**CHLRE_16g689871v5, isoleucine--tRNA ligase, Chlamydomonas reinhardtii**

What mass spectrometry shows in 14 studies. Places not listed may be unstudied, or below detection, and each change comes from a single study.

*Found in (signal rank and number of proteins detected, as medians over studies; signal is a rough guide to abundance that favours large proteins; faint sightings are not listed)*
cultured cells; no. 1400 of 2800 (13 studies, middle half 1100 to 1500)

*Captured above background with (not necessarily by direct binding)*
HA-tagged uL5 pull-down (chloramphenicol) vs untagged control pull-down, in anti-HA pull-downs from Chlamydomonas reinhardtii cells: 7.1× (n=3)
HA-tagged uS3 pull-down (chloramphenicol) vs wild-type untagged control pull-down, in anti-HA pull-downs from Chlamydomonas reinhardtii cells: quantified only in uS3 chloramphenicol (n=3)